# Danio rerio rigi (RNA helicase)

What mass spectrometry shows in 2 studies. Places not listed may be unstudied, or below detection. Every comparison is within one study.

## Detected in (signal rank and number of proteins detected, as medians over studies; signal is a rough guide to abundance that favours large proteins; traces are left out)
sperm — rank 2700 of 4700 (1 study)

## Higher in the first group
zebrafish PAC2 embryonic cell line cultured cells; day 14 (stationary phase) vs day 8 (exponential phase): 2.5x (n=4)
zebrafish PAC2 embryonic cell line cultured cells; day 28 (late stationary phase) vs day 4 (early exponential phase): 2.6x (n=3)
zebrafish PAC2 embryonic cell line cultured cells; day 18 (early stationary phase) vs day 7 (mid-exponential phase): 2.5x (n=3)